**KPNA3, Importin subunit alpha in Bos taurus [A0A3Q1MUS6]**

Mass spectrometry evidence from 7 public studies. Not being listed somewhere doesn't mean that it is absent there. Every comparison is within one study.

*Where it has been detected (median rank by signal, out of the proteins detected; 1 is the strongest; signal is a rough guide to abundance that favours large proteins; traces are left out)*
- myoblasts [no. 520 of 4800 (1 study)]
- submandibular gland [no. 890 of 3100 (1 study)]
- skeletal muscle [no. 500 of 940 (1 study)]
- granulosa cells [no. 1300 of 4100 (1 study)]
- arcuate nucleus [no. 1900 of 4300 (1 study)]
- kidney [no. 3100 of 5200 (1 study)]

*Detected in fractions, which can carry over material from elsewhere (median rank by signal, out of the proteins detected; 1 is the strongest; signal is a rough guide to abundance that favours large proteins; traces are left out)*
- lens cortex, insoluble fraction [no. 190 of 1200 (1 study)]
- lens cortex, soluble fraction [no. 170 of 710 (1 study)]